## Arabidopsis thaliana At5g07360 – Amidase family protein

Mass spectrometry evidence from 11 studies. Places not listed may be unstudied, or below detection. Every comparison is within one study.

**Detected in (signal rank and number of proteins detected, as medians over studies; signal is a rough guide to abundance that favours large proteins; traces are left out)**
* seed; no. 1200 of 7800 (1 study)
* dry seed; no. 1300 of 2800 (1 study)
* root; no. 3200 of 6600 (3 studies, 2900 to 3300)
* seedling; no. 3100 of 5800 (3 studies, 2500 to 3200)
* whole plant; no. 4100 of 6300 (3 studies, 2300 to 4700)

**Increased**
* Arabidopsis thaliana Col-0 plants | carbon starvation vs control with carbon | 1.5-fold (n=4)

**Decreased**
* dry seeds of Arabidopsis thaliana | YFP-AFP2 overexpression vs Col-0 wild type | 2.7-fold (n=3)